== Proteome of male rat spinal cord, control animals (rows 1–221 of 4865) ==

Spinal cord was collected from control male rats in a study of how spinal astrocytes shape nociceptive synaptic plasticity differently in males and females. In the treated groups, astrocytic G protein-coupled receptor signalling (Gq or Gi pathways) was switched on chemogenetically with engineered receptors. These control animals did not receive that activation and provide the baseline spinal cord protein composition for males.

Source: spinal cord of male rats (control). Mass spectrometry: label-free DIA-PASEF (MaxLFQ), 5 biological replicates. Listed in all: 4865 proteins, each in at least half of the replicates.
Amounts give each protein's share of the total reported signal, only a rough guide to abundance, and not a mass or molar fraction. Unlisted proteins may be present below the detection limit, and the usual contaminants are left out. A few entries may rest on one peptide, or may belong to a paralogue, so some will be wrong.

rank	gene	name	amount (%)
1	Nefl	Neurofilament light polypeptide	0.74
2	Tuba1a/Tuba1b/Tuba1c/…	Tubulin alpha-1A chain	0.7
3	Mbp	Myelin basic protein	0.7
4	Atp1a2/Atp1a3	Sodium/potassium-transporting ATPase subunit alpha-2	0.66
5	H2ac18/H2ac25/H2aj/…	Histone H2A type 2-A	0.66
6	Acta1/Acta2/Actb/…	Actin, alpha skeletal muscle	0.62
7	Slc25a4/Slc25a5	ADP/ATP translocase 1	0.62
8	Actb/Actg1	Actin, cytoplasmic 1	0.62
9	Ywhab/Ywhae/Ywhag/…	14-3-3 protein beta/alpha	0.61
10	Cnp	2',3'-cyclic-nucleotide 3'-phosphodiesterase	0.59
11	Atp12a/Atp1a2/Atp1a3/…	Potassium-transporting ATPase alpha chain 2	0.58
12	Gfap	Glial fibrillary acidic protein	0.57
13	Ina/Nefl/Nefm	Alpha-internexin	0.55
14	Plp1	Myelin proteolipid protein	0.55
15	Dpysl2	Dihydropyrimidinase-related protein 2	0.53
16	H2bc1	Histone H2B type 1-A	0.51
17	Mdh2	Malate dehydrogenase, mitochondrial	0.49
18	Atp1a3	Sodium/potassium-transporting ATPase subunit alpha-3	0.47
19	Ckb	Creatine kinase B-type	0.47
20	Atp1a1/Atp1a2/Atp1a3	Sodium/potassium-transporting ATPase subunit alpha-1	0.46
21	Gapdh/Gapdhs	Glyceraldehyde-3-phosphate dehydrogenase	0.44
22	Aldoa	Fructose-bisphosphate aldolase A	0.43
23	Atp5f1a	ATP synthase F(1) complex subunit alpha, mitochondrial	0.43
24	Hspa1a/Hspa1b/Hspa1l/…	Heat shock 70 kDa protein 1A	0.43
25	Pkm	Pyruvate kinase PKM	0.42
26	Ywhag	14-3-3 protein gamma	0.41
27	Mdh1	Malate dehydrogenase, cytoplasmic	0.41
28	H4c2	Histone H4	0.4
29	Nefm	Neurofilament medium polypeptide	0.4
30	Mt-co2	Cytochrome c oxidase subunit 2	0.39
31	Slc25a3	Solute carrier family 25 member 3	0.38
32	Atp1b1	Sodium/potassium-transporting ATPase subunit beta-1	0.38
33	Rps27a/Uba52/Ubb/…	Ubiquitin-ribosomal protein eS31 fusion protein	0.36
34	Hsp90aa1/Hsp90ab1	Heat shock protein HSP 90-alpha	0.36
35	Tuba4a	Tubulin alpha-4A chain	0.36
36	H3-3b	Histone H3.3	0.35
37	Glud1	Glutamate dehydrogenase 1, mitochondrial	0.35
38	H1-4	Histone H1.4	0.35
39	Atp5f1b	ATP synthase F(1) complex catalytic subunit beta, mitochondrial	0.34
40	Nefh	Neurofilament heavy polypeptide	0.34
41	Gnb1/Gnb2/Gnb3/…	Guanine nucleotide-binding protein G(I)/G(S)/G(T) subunit beta-1	0.33
42	Slc1a2	Excitatory amino acid transporter 2	0.33
43	Tubb3/Tubb4b/Tubb5	Tubulin beta-3 chain	0.33
44	Ywhaz	14-3-3 protein zeta/delta	0.32
45	Aldoc	Fructose-bisphosphate aldolase C	0.32
46	Gdi1/Gdi2	Rab GDP dissociation inhibitor alpha	0.31
47	Hspa8	Heat shock cognate 71 kDa protein	0.31
48	Ldhb	L-lactate dehydrogenase B chain	0.31
49	Rab10/Rab12/Rab14/…	Ras-related protein Rab-10	0.3
50	Eef1a1/Eef1a2	Elongation factor 1-alpha 1	0.3
51	Pklr/Pkm	Pyruvate kinase PKLR	0.3
52	Crmp1/Dpysl2/Dpysl3	Dihydropyrimidinase-related protein 1	0.29
53	Cfl1	Cofilin-1	0.29
54	Tubb2a	Tubulin beta-2A chain	0.29
55	Cs	Citrate synthase, mitochondrial	0.29
56	Uchl1	Ubiquitin carboxyl-terminal hydrolase isozyme L1	0.28
57	Stxbp1	Syntaxin-binding protein 1	0.28
58	Tubb4b	Tubulin beta-4B chain	0.28
59	Aco2	Aconitate hydratase, mitochondrial	0.27
60	Hspa1l/Hspa2/Hspa5/…	Heat shock 70 kDa protein 1-like	0.27
61	Ywhae	14-3-3 protein epsilon	0.27
62	Got2	Aspartate aminotransferase, mitochondrial	0.27
63	Slc25a5	ADP/ATP translocase 2	0.27
64	Tubb2b	Tubulin beta-2B chain	0.26
65	Idh3a	Isocitrate dehydrogenase [NAD] subunit alpha, mitochondrial	0.26
66	Eno1	Alpha-enolase	0.26
67	PAmCherry		0.26
68	Calm1/Calm2/Calm3	Calmodulin-1	0.25
69	Trap1	Heat shock protein 75 kDa, mitochondrial	0.25
70	Cldn11	Claudin-11	0.25
71	Atp4a	Potassium-transporting ATPase alpha chain 1	0.25
72	Gnao1	Guanine nucleotide-binding protein G(o) subunit alpha	0.24
73	Cltc	Clathrin heavy chain 1	0.24
74	Glul	Glutamine synthetase	0.24
75	Tubb5	Tubulin beta-5 chain	0.24
76	Camk2a/Camk2b/Camk2d/…	Calcium/calmodulin-dependent protein kinase type II subunit alpha	0.24
77	Slc6a11	Sodium- and chloride-dependent GABA transporter 3	0.24
78	Hspa2/Hspa8	Heat shock-related 70 kDa protein 2	0.24
79	Vdac1	Non-selective voltage-gated ion channel VDAC1	0.23
80	Eno2	Gamma-enolase	0.23
81	Ncam1	Neural cell adhesion molecule 1	0.23
82	Syp	Synaptophysin	0.23
83	Ppia	Peptidyl-prolyl cis-trans isomerase A	0.23
84	Rab3a	Ras-related protein Rab-3A	0.23
85	Sod1	Superoxide dismutase [Cu-Zn]	0.23
86	Nme1/Nme2	Nucleoside diphosphate kinase A	0.22
87	Uqcrc1	Cytochrome b-c1 complex subunit 1, mitochondrial	0.22
88	Pgk1	Phosphoglycerate kinase 1	0.22
89	Arf1/Arf2/Arf3	ADP-ribosylation factor 1	0.22
90	Actg1	Actin, cytoplasmic 2	0.22
91	Pebp1	Phosphatidylethanolamine-binding protein 1	0.21
92	Hsp90ab1	Heat shock protein HSP 90-beta	0.21
93	Pdhb	Pyruvate dehydrogenase E1 component subunit beta, mitochondrial	0.21
94	Hk1	Hexokinase-1	0.21
95	Ldha	L-lactate dehydrogenase A chain	0.21
96	Uqcrc2	Cytochrome b-c1 complex subunit 2, mitochondrial	0.21
97	Cox4i1	Cytochrome c oxidase subunit 4 isoform 1, mitochondrial	0.2
98	Pdha1	Pyruvate dehydrogenase E1 component subunit alpha, somatic form, mitochondrial	0.2
99	Sncb	Beta-synuclein	0.2
100	Bcas1	Breast carcinoma-amplified sequence 1 homolog	0.2
101	Ckmt1	Creatine kinase U-type, mitochondrial	0.2
102	Sirt2	NAD-dependent protein deacetylase sirtuin-2	0.2
103	Prdx2	Peroxiredoxin-2	0.2
104	Nsf	Vesicle-fusing ATPase	0.2
105	Rac1	Ras-related C3 botulinum toxin substrate 1	0.19
106	Thy1	Thy-1 membrane glycoprotein	0.19
107	Arhgdia	Rho GDP-dissociation inhibitor 1	0.19
108	Stx1b	Syntaxin-1B	0.19
109	Snca/Sncb	Alpha-synuclein	0.19
110	Dlat	Dihydrolipoyllysine-residue acetyltransferase component of pyruvate dehydrogenase complex, mitochondrial	0.19
111	Syt2	Synaptotagmin-2	0.19
112	Ndrg2	Protein NDRG2	0.19
113	Dnm1	Dynamin-1	0.19
114	Vdac2	Non-selective voltage-gated ion channel VDAC2	0.18
115	Camk2b/Camk2d/Camk2g	Calcium/calmodulin-dependent protein kinase type II subunit beta	0.18
116	Pfn2	Profilin-2	0.18
117	Vsnl1	Visinin-like protein 1	0.18
118	Atp6v1b2	V-type proton ATPase subunit B, brain isoform	0.18
119	Mog	Myelin-oligodendrocyte glycoprotein	0.18
120	Tpi1	Triosephosphate isomerase	0.18
121	Atp5f1d	ATP synthase F(1) complex subunit delta, mitochondrial	0.18
122	Syn1	Synapsin-1	0.18
123	Rtn3	Reticulon-3	0.17
124	Got1	Aspartate aminotransferase, cytoplasmic	0.17
125	Syt1/Syt2/Syt5	Synaptotagmin-1	0.17
126	Hspe1	10 kDa heat shock protein, mitochondrial	0.17
127	Atp5pb	ATP synthase peripheral stalk subunit b, mitochondrial	0.17
128	Hspd1	60 kDa heat shock protein, mitochondrial	0.17
129	Pygb	Glycogen phosphorylase, brain form	0.17
130	Ahcyl1	S-adenosylhomocysteine hydrolase-like protein 1	0.17
131	Ctbp1/Ctbp2	C-terminal-binding protein 1	0.17
132	Snap23/Snap25	Synaptosomal-associated protein 23	0.16
133	Hnrnpa2b1	Heterogeneous nuclear ribonucleoproteins A2/B1	0.16
134	Cycs	Cytochrome c, somatic	0.16
135	H1-1/H1-4	Histone H1.1	0.16
136	Ywhaq	14-3-3 protein theta	0.16
137	Cntn1	Contactin-1	0.16
138	Map1lc3a/Map1lc3b	Microtubule-associated protein 1 light chain 3 alpha	0.16
139	Abat	4-aminobutyrate aminotransferase, mitochondrial	0.15
140	Atp1b2	Sodium/potassium-transporting ATPase subunit beta-2	0.15
141	Pgam1/Pgam2	Phosphoglycerate mutase 1	0.15
142	Atp2b1/Atp2b2/Atp2b3	Plasma membrane calcium-transporting ATPase 1	0.15
143	Prdx1	Peroxiredoxin-1	0.15
144	Fkbp1a	Peptidyl-prolyl cis-trans isomerase FKBP1A	0.15
145	Ywhah	14-3-3 protein eta	0.15
146	Rtn1	Reticulon-1	0.15
147	Atp5f1c	ATP synthase F(1) complex subunit gamma, mitochondrial	0.15
148	Syn2	Synapsin-2	0.15
149	Map6	Microtubule-associated protein 6	0.15
150	Mag	Myelin-associated glycoprotein	0.15
151	Gap43	Neuromodulin	0.15
152	Park7	Parkinson disease protein 7 homolog	0.14
153	Timm44	Mitochondrial import inner membrane translocase subunit TIM44	0.14
154	Fth1	Ferritin heavy chain	0.14
155	Uqcrfs1	Cytochrome b-c1 complex subunit Rieske, mitochondrial	0.14
156	Slc4a4	Electrogenic sodium bicarbonate cotransporter 1	0.14
157	Pdia3	Protein disulfide-isomerase A3	0.14
158	Sod2	Superoxide dismutase [Mn], mitochondrial	0.14
159	Canx	Calnexin	0.14
160	Pfn1	Profilin-1	0.14
161	Prph	Peripherin	0.14
162	Marcks	Myristoylated alanine-rich C-kinase substrate	0.13
163	Rab13/Rab3a/Rab3b/…	Ras-related protein Rab-13	0.13
164	Basp1	Brain acid soluble protein 1	0.13
165	Sptan1	Spectrin alpha chain, non-erythrocytic 1	0.13
166	Dld	Dihydrolipoyl dehydrogenase, mitochondrial	0.13
167	Snap25	Synaptosomal-associated protein 25	0.13
168	Hba1	Hemoglobin subunit alpha-1/2	0.13
169	Gpi	Glucose-6-phosphate isomerase	0.13
170	Gja1	Gap junction alpha-1 protein	0.12
171	Rap1a/Rap1b	Ras-related protein Rap-1A	0.12
172	Gsn	Gelsolin	0.12
173	Map1b	Microtubule-associated protein 1B	0.12
174	Map1s	Microtubule-associated protein 1S	0.12
175	Tkt	Transketolase	0.12
176	Map1a	Microtubule-associated protein 1A	0.12
177	Hint1	Adenosine 5'-monophosphoramidase HINT1	0.12
178	Anxa2	Annexin A2	0.12
179	Dpysl3	Dihydropyrimidinase-related protein 3	0.12
180	Ddt	D-dopachrome decarboxylase	0.12
181	Tppp	Tubulin polymerization-promoting protein	0.12
182	Septin7	Septin-7	0.12
183	Atp5po	ATP synthase peripheral stalk subunit OSCP, mitochondrial	0.12
184	Capzb	F-actin-capping protein subunit beta	0.11
185	Ppp3ca/Ppp3cb	Protein phosphatase 3 catalytic subunit alpha	0.11
186	H1-0	Histone H1.0	0.11
187	Gnb2/Gnb4	Guanine nucleotide-binding protein G(I)/G(S)/G(T) subunit beta-2	0.11
188	Pabpc1	Polyadenylate-binding protein 1	0.11
189	Calr	Calreticulin	0.11
190	Dpysl5	Dihydropyrimidinase-related protein 5	0.11
191	Tufm	Elongation factor Tu, mitochondrial	0.11
192	Aqp4	Aquaporin-4	0.11
193	Cd81	CD81 antigen	0.11
194	Gnai2	Guanine nucleotide-binding protein G(i) subunit alpha-2	0.11
195	Eef1a2	Elongation factor 1-alpha 2	0.11
196	Hspa5	Endoplasmic reticulum chaperone BiP	0.11
197	Idh3B	Isocitrate dehydrogenase [NAD] subunit beta, mitochondrial	0.11
198	Phb2	Prohibitin-2	0.1
199	Cox5b	Cytochrome c oxidase subunit 5B, mitochondrial	0.1
200	Txn	Thioredoxin	0.1
201	Atp5mg	ATP synthase F(0) complex subunit g, mitochondrial	0.1
202	S100b	Protein S100-B	0.1
203	Sh3gl1/Sh3gl2	Endophilin-A2	0.1
204	Gna11/Gnaq	Guanine nucleotide-binding protein subunit alpha-11	0.1
205	Ap2m1	AP-2 complex subunit mu	0.1
206	Lsamp	Limbic system-associated membrane protein	0.1
207	Rhoa	Transforming protein RhoA	0.1
208	Pfkl/Pfkm/Pfkp	ATP-dependent 6-phosphofructokinase, liver type	0.1
209	Ndufs1	NADH-ubiquinone oxidoreductase 75 kDa subunit, mitochondrial	0.1
210	Hnrnpa3	Heterogeneous nuclear ribonucleoprotein A3	0.1
211	Atp6v0a1	V-type proton ATPase 116 kDa subunit a 1	0.1
212	Rab5a	Ras-related protein Rab-5A	0.1
213	Slc25a12	Electrogenic aspartate/glutamate antiporter SLC25A12, mitochondrial	0.1
214	Sv2a	Synaptic vesicle glycoprotein 2A	0.1
215	Cend1	Cell cycle exit and neuronal differentiation protein 1	0.099
216	Atp6v1e1	V-type proton ATPase subunit E 1	0.097
217	Fabp7	Fatty acid-binding protein, brain	0.096
218	Gnai1/Gnai2/Gnai3/…	Guanine nucleotide-binding protein G(i) subunit alpha-1	0.096
219	Slc6a1	Sodium- and chloride-dependent GABA transporter 1	0.096
220	Rab11a/Rab11b	Ras-related protein Rab-11A	0.096
221	Prdx6	Peroxiredoxin-6	0.096

Neurofilament subunits (Nefl, Nefm, Nefh, alpha-internexin) and the myelin proteins Mbp, Plp1 and Cnp rank near the top, as expected for spinal cord with its large share of myelinated white matter. Astrocyte markers are also abundant, including GFAP, the glutamate transporter Slc1a2 (EAAT2) and aldolase C.